Mediator of RNA polymerase II transcription subunit 16 (MED16), Sus scrofa

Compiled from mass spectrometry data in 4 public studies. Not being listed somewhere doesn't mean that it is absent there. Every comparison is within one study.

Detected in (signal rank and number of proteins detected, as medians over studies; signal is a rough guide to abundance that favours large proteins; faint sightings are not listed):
- granulosa cells: rank 950 of 3100 (1 study)
- endometrium: rank 2900 of 5100 (1 study)
- pancreatic ductal organoids: rank 3900 of 8300 (1 study)
- pancreas: rank 4100 of 6000 (1 study)